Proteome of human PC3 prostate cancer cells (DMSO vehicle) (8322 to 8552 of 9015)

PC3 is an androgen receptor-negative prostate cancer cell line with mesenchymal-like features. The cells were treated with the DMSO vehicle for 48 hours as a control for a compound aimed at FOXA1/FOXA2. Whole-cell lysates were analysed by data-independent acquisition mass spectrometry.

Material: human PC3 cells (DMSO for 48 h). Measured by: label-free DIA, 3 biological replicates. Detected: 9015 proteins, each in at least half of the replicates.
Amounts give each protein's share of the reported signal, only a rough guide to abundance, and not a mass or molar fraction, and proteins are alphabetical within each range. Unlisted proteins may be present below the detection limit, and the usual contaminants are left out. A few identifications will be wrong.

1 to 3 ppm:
Phospholipid-transporting ATPase ABCA7 (ABCA7) [Q8IZY2]; Actin-binding LIM protein 2 (ABLIM2) [Q6H8Q1]; AarF domain-containing protein kinase 1 (ADCK1) [Q86TW2]; Adhesion G protein-coupled receptor A3 (ADGRA3) [Q8IWK6]; Manganese-dependent ADP-ribose/CDP-alcohol diphosphatase (ADPRM) [Q3LIE5]; Apoptosis-enhancing nuclease (AEN) [Q8WTP8]; A-kinase anchor protein 7 isoform gamma (AKAP7) [Q9P0M2]; Akirin-2 (AKIRIN2) [Q53H80]; Aldo-keto reductase family 1 member C2 (AKR1C2) [P52895]; RAC-gamma serine/threonine-protein kinase (AKT3) [Q9Y243]; Nucleic acid dioxygenase ALKBH1 (ALKBH1) [Q13686].
Ankyrin repeat domain-containing protein 26 (ANKRD26) [Q9UPS8]; Ankyrin repeat domain-containing protein 36C (ANKRD36C) [Q5JPF3]; Aprataxin and PNK-like factor (APLF) [Q8IW19]; Arylsulfatase D (ARSD) [P51689]; Protein ARV1 (ARV1) [Q9H2C2]; Aspartate beta-hydroxylase domain-containing protein 1 (ASPHD1) [Q5U4P2]; Ubiquitin-like-conjugating enzyme ATG10 (ATG10) [Q9H0Y0]; Ataxin 7 like 2 (ATXN7L2) [A0A804HIT1]; Ataxin-7-like protein 3 (ATXN7L3) [Q14CW9]; Beta-1,4 N-acetylgalactosaminyltransferase 1 (B4GALNT1) [Q00973]; Beta-1,4-galactosyltransferase 5 (B4GALT5) [O43286].
Beta-secretase 2 (BACE2) [Q9Y5Z0]; Bromo adjacent homology domain-containing 1 protein (BAHD1) [Q8TBE0]; Transcription factor TFIIIB component B'' homolog (BDP1) [A6H8Y1]; Bone morphogenetic protein receptor type-1A (BMPR1A) [P36894]; Zinc finger protein basonuclin-2 (BNC2) [Q6ZN30]; BRI3-binding protein (BRI3BP) [Q8WY22]; BTB/POZ domain-containing protein 8 (BTBD8) [Q5XKL5]; Uncharacterized protein C6orf132 (C6orf132) [Q5T0Z8]; Uncharacterized protein C8orf76 (C8orf76) [Q96K31]; Chromobox protein homolog 7 (CBX7) [O95931]; Collagen and calcium-binding EGF domain-containing protein 1 (CCBE1) [Q6UXH8].
Coiled-coil domain-containing protein 106 (CCDC106) [Q9BWC9]; Cyclin-Y-like protein 1 (CCNYL1) [Q8N7R7]; Cell cycle progression protein 1 (CCPG1) [Q9ULG6]; Cyclin-dependent kinase 14 (CDK14) [O94921]; Cadherin EGF LAG seven-pass G-type receptor 1 (CELSR1) [Q9NYQ6]; Centrosomal protein of 128 kDa (CEP128) [Q6ZU80]; Centrosomal protein of 63 kDa (CEP63) [Q96MT8]; Centrosomal protein of 85 kDa-like (CEP85L) [Q5SZL2]; Coiled-coil-helix-coiled-coil-helix domain-containing protein 10, mitochondrial (CHCHD10) [Q8WYQ3]; Ceroid-lipofuscinosis neuronal protein 6 (CLN6) [Q9NWW5]; Connector enhancer of kinase suppressor of ras 3 (CNKSR3) [Q6P9H4].
Contactin-1 (CNTN1) [Q12860]; Centriolin (CNTRL) [Q7Z7A1]; Protoheme IX farnesyltransferase, mitochondrial (COX10) [Q12887]; Complexin-1 (CPLX1) [O14810]; Cathepsin L2 (CTSV) [O60911]; DCN1-like protein 2 (DCUN1D2) [Q6PH85]; Deubiquitinase DESI2 (DESI2) [Q9BSY9]; Polyprenol dehydrogenase (DHRSX) [Q8N5I4]; Protein dispatched homolog 1 (DISP1) [Q96F81]; tRNA-dihydrouridine(20a/20b) synthase [NAD(P)+]-like (DUS4L) [O95620]; Dual specificity tyrosine-phosphorylation-regulated kinase 2 (DYRK2) [Q92630].
EEIG family member 2 (EEIG2) [Q5T8I3]; Epidermal growth factor-like protein 7 (EGFL7) [Q9UHF1]; EP300-interacting inhibitor of differentiation 2 (EID2) [Q8N6I1]; Endothelial cell-selective adhesion molecule (ESAM) [Q96AP7]; Electron transfer flavoprotein regulatory factor 1 (ETFRF1) [Q6IPR1]; Protein FAM131B (FAM131B) [Q86XD5]; Protein FAM200A (FAM200A) [Q8TCP9]; Ferredoxin-2, mitochondrial (FDX2) [Q6P4F2]; Fibroblast growth factor receptor 1 (FGFR1) [P11362]; Fibroblast growth factor receptor-like 1 (FGFRL1) [Q8N441]; Dimethylaniline monooxygenase [N-oxide-forming] 4 (FMO4) [P31512].
Forkhead box protein C1 (FOXC1) [Q12948]; FERM domain-containing protein 4A (FRMD4A) [Q9P2Q2]; Fucose mutarotase (FUOM) [A2VDF0]; Growth arrest and DNA damage-inducible protein GADD45 alpha (GADD45A) [P24522]; Polypeptide N-acetylgalactosaminyltransferase 13 (GALNT13) [Q8IUC8]; Glycerophosphodiester phosphodiesterase domain-containing protein 5 (GDPD5) [Q8WTR4]; Gamma-glutamylaminecyclotransferase (GGACT) [Q9BVM4]; Zinc finger protein GLIS3 (GLIS3) [Q8NEA6]; Glutaredoxin-2, mitochondrial (GLRX2) [Q9NS18]; Guanine nucleotide-binding protein G(I)/G(S)/G(O) subunit gamma-7 (GNG7) [O60262]; Transmembrane glycoprotein NMB (GPNMB) [Q14956].
tRNA-queuosine alpha-mannosyltransferase (GTDC1) [Q4AE62]; Guanylate cyclase soluble subunit beta-1 (GUCY1B1) [Q02153]; Factor VII-activating protease (HABP2) [Q14520]; Proheparin-binding EGF-like growth factor (HBEGF) [Q99075]; E3 ubiquitin-protein ligase HECW2 (HECW2) [Q9P2P5]; Helicase POLQ-like (HELQ) [Q8TDG4]; Transcription factor HES-1 (HES1) [Q14469]; Homer protein homolog 2 (HOMER2) [Q9NSB8]; Homeobox protein Hox-A11 (HOXA11) [P31270]; Insulin-like growth factor 1 receptor (IGF1R) [P08069]; Inhibitor of growth protein 1 (ING1) [Q9UK53].
Inhibitor of growth protein 2 (ING2) [Q9H160]; Phosphatidylinositol 4,5-bisphosphate 5-phosphatase A (INPP5J) [Q15735]; Actin-binding protein IPP (IPP) [Q9Y573]; Interleukin-1 receptor-associated kinase-like 2 (IRAK2) [O43187]; Protein Jade-1 (JADE1) [Q6IE81]; Protein Jumonji (JARID2) [Q92833]; Jerky protein homolog-like (JRKL) [Q9Y4A0]; Kelch repeat and BTB domain-containing protein 6 (KBTBD6) [Q86V97]; Lysine-specific demethylase 4D (KDM4D) [Q6B0I6]; Importin subunit alpha-6 (KPNA5) [O15131]; Ligand-dependent nuclear receptor corepressor-like protein (LCORL) [Q8N3X6].
Lipid droplet assembly factor 1 (LDAF1) [Q96B96]; Lipoyl amidotransferase LIPT1, mitochondrial (LIPT1) [Q9Y234]; LIM domain transcription factor LMO4 (LMO4) [P61968]; Uncharacterized protein (LOC122539214) [A0A7P0TAN4]; Leucine-rich repeat-containing protein 3 (LRRC3) [Q9BY71]; Lysosomal-trafficking regulator (LYST) [Q99698]; Protein N-lysine methyltransferase METTL21A (METTL21A) [Q8WXB1]; tRNA N(3)-cytidine methyltransferase METTL6 (METTL6) [Q8TCB7]; Major facilitator superfamily domain-containing protein 6 (MFSD6) [Q6ZSS7]; Probable E3 ubiquitin-protein ligase MID2 (MID2) [Q9UJV3]; Max-binding protein MNT (MNT) [Q99583].
MORC family CW-type zinc finger protein 4 (MORC4) [Q8TE76]; Mitochondrial pyruvate carrier 1 (MPC1) [Q9Y5U8]; Bifunctional methylenetetrahydrofolate dehydrogenase/cyclohydrolase 2, mitochondrial (MTHFD2L) [Q9H903]; Microtubule-associated tumor suppressor 1 (MTUS1) [Q9ULD2]; Myosin regulatory light polypeptide 9 (MYL9) [P24844]; Nuclear distribution protein nudE-like 1 (NDEL1) [Q9GZM8]; Sialidase-2 (NEU2) [Q9Y3R4]; Nucleolar protein 12 (NOL12) [Q9UGY1]; Carboxyl-terminal PDZ ligand of neuronal nitric oxide synthase protein (NOS1AP) [O75052]; Neurogenic locus notch homolog protein 3 (NOTCH3) [Q9UM47]; Nuclear speckle splicing regulatory protein 1 (NSRP1) [Q9H0G5].
Out at first protein homolog (OAF) [Q86UD1]; N-glycosylase/DNA lyase (OGG1) [O15527]; Pantothenate kinase 1 (PANK1) [Q8TE04]; Progestin and adipoQ receptor family member 4 (PAQR4) [Q8N4S7]; Phenazine biosynthesis-like domain-containing protein (PBLD) [P30039]; Protocadherin alpha-10 (PCDHA10) [Q9Y5I2]; cGMP-dependent 3',5'-cyclic phosphodiesterase (PDE2A) [O00408]; 3',5'-cyclic-AMP phosphodiesterase 4D (PDE4D) [Q08499]; Period circadian protein homolog 1 (PER1) [O15534]; Peroxisomal membrane protein 11C (PEX11G) [Q96HA9]; Peroxisomal targeting signal 2 receptor (PEX7) [O00628].
Sesquipedalian-1 (PHETA1) [Q8N4B1]; PH domain leucine-rich repeat-containing protein phosphatase 2 (PHLPP2) [Q6ZVD8]; Glucosaminyl-phosphatidylinositol-acyltransferase PIGW (PIGW) [Q7Z7B1]; Pleckstrin homology domain-containing family H member 1 (PLEKHH1) [Q9ULM0]; Plexin-A4 (PLXNA4) [Q9HCM2]; DNA polymerase kappa (POLK) [Q9UBT6]; E3 ubiquitin-protein ligase PPP1R11 (PPP1R11) [O60927]; Neurabin-1 (PPP1R9A) [Q9ULJ8]; PRELI domain containing protein 3A (PRELID3A) [Q96N28]; Prominin-2 (PROM2) [Q8N271]; PH and SEC7 domain-containing protein 4 (PSD4) [Q8NDX1].
Presenilin-2 (PSEN2) [P49810]; 6-pyruvoyl tetrahydrobiopterin synthase (PTS) [Q03393]; Ras-related protein Rab-40C (RAB40C) [Q96S21]; DNA repair protein RAD51 homolog 4 (RAD51D) [O75771]; Ras association domain-containing protein 1 (RASSF1) [Q9NS23]; Ras association domain-containing protein 2 (RASSF2) [P50749]; RNA binding motif protein, X-linked-like-1 (RBMXL1) [Q96E39]; RCC1 and BTB domain-containing protein 1 (RCBTB1) [Q8NDN9]; Beta-1,3-N-acetylglucosaminyltransferase radical fringe (RFNG) [Q9Y644]; Regulator of G-protein signaling 19 (RGS19) [P49795]; Regulator of G-protein signaling 2 (RGS2) [P41220].
E3 ubiquitin-protein ligase RNF19A (RNF19A) [Q9NV58]; E3 ubiquitin-protein ligase RNF8 (RNF8) [O76064]; RPA-interacting protein (RPAIN) [Q86UA6]; RUNX family transcription factor 2 (RUNX2) [I3L0L0]; Protein S100-A4 (S100A4) [P26447]; Semaphorin-5A (SEMA5A) [Q13591]; Small EDRK-rich factor 2 (SERF2) [P84101]; Glia-derived nexin (SERPINE2) [P07093]; Beta-sarcoglycan (SGCB) [Q16585]; Epsilon-sarcoglycan (SGCE) [O43556]; SHC-transforming protein 4 (SHC4) [Q6S5L8].
Solute carrier family 25 member 33 (SLC25A33) [Q9BSK2]; Zinc transporter ZIP11 (SLC39A11) [Q8N1S5]; Sodium/calcium exchanger 1 (SLC8A1) [P32418]; Schlafen family member 11 (SLFN11) [Q7Z7L1]; Protein SLX4IP (SLX4IP) [Q5VYV7]; SWI/SNF-related matrix-associated actin-dependent regulator of chromatin subfamily D member 3 (SMARCD3) [Q6STE5]; Essential MCU regulator, mitochondrial (SMDT1) [Q9H4I9]; Transcription factor SOX-12 (SOX12) [O15370]; Spindlin-4 (SPIN4) [Q56A73]; DNA-dependent metalloprotease SPRTN (SPRTN) [Q9H040]; Protein sprouty homolog 2 (SPRY2) [O43597].
Metalloreductase STEAP4 (STEAP4) [Q687X5]; Sulfotransferase 1A3 (SULT1A3/SULT1A4) [P0DMM9]; TGF-beta-activated kinase 1 and MAP3K7-binding protein 3 (TAB3) [Q8N5C8]; Transcriptional adapter 2-alpha (TADA2A) [O75478]; TATA box-binding protein-associated factor RNA polymerase I subunit C (TAF1C) [Q15572]; TBC1 domain family member 12 (TBC1D12) [O60347]; Transcription factor E2-alpha (TCF3) [P15923]; T-complex protein 11-like protein 2 (TCP11L2) [Q8N4U5]; CST complex subunit TEN1 (TEN1) [Q86WV5]; Teneurin-3 (TENM3) [Q9P273]; Terminal nucleotidyltransferase 5A (TENT5A) [Q96IP4].
Transforming growth factor beta-1 proprotein (TGFB1) [P01137]; TIMELESS-interacting protein (TIPIN) [Q9BVW5]; Tight junction protein 1 (TJP1) [Q07157]; Transducin-like enhancer protein 4 (TLE4) [Q04727]; TM2 domain-containing protein 3 (TM2D3) [Q9BRN9]; Transmembrane protein 267 (TMEM267) [Q0VDI3]; Transmembrane protease serine 4 (TMPRSS4) [Q9NRS4]; Tumor necrosis factor receptor superfamily member 11A (TNFRSF11A) [Q9Y6Q6]; Tumor necrosis factor receptor superfamily member 1A (TNFRSF1A) [P19438]; DNA topoisomerase I, mitochondrial (TOP1MT) [Q969P6]; Tubulin polymerization-promoting protein (TPPP) [O94811].
E3 ubiquitin-protein ligase TRAIP (TRAIP) [Q9BWF2]; E3 ubiquitin-protein ligase TRIM68 (TRIM68) [Q6AZZ1]; Tubulin monoglutamylase TTLL4 (TTLL4) [Q14679]; Protein tweety homolog 2 (TTYH2) [Q9BSA4]; Tubulin alpha-3C chain (TUBA3C/TUBA3D/TUBA3E) [P0DPH7]; Ufm1-specific protease 1 (UFSP1) [Q6NVU6]; Regulator of nonsense transcripts 3A (UPF3A) [Q9H1J1]; Ventricular zone-expressed PH domain-containing protein homolog 1 (VEPH1) [Q14D04]; Zinc finger and BTB domain-containing protein 17 (ZBTB17) [Q13105]; Zinc finger and BTB domain-containing protein 48 (ZBTB48) [P10074]; Zinc finger and BTB domain-containing protein 5 (ZBTB5) [O15062].
Zinc finger CCHC domain-containing protein 10 (ZCCHC10) [Q8TBK6]; Zinc finger protein 37 homolog (ZFP37) [Q9Y6Q3]; Zinc finger protein ZFPM1 (ZFPM1) [Q8IX07]; Zinc finger MYM-type protein 5 (ZMYM5) [Q9UJ78]; Zinc finger protein 160 (ZNF160) [Q9HCG1]; Zinc finger protein 224 (ZNF224) [Q9NZL3]; Zinc finger protein 251 (ZNF251) [Q9BRH9]; Zinc finger protein 302 (ZNF302) [Q9NR11]; Zinc finger protein 320 (ZNF320) [A2RRD8]; Zinc finger protein 331 (ZNF331) [Q9NQX6]; Zinc finger protein 34 (ZNF34) [Q8IZ26].
Zinc finger protein 35 (ZNF35) [P13682]; Zinc finger protein 417 (ZNF417) [Q8TAU3]; Zinc finger protein 443 (ZNF443) [Q9Y2A4]; Zinc finger protein 444 (ZNF444) [Q8N0Y2]; Zinc finger protein 624 (ZNF624) [Q9P2J8]; Zinc finger protein 7 (ZNF7) [P17097]; Endothelial zinc finger protein induced by tumor necrosis factor alpha (ZNF71) [Q9NQZ8]; Zinc finger protein 780A (ZNF780A) [O75290]; Zinc finger protein 784 (ZNF784) [Q8NCA9]; Zinc finger protein 829 (ZNF829) [Q3KNS6]; U2 small nuclear ribonucleoprotein auxiliary factor 35 kDa subunit-related protein 1 (ZRSR2P1/ZRSR2) [Q15695].